PTPN6 (Tyrosine-protein phosphatase non-receptor type), Equus caballus [F6U9W6]

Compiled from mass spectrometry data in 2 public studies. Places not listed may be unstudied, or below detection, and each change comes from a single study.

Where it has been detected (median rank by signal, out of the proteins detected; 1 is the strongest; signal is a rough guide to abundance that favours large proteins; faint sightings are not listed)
synovial fluid  #360 of 670 (1 study)
common digital extensor tendon  #2400 of 3800 (1 study)
deep digital flexor tendon  #2700 of 3900 (1 study)
superficial digital flexor tendon  #3100 of 4600 (1 study)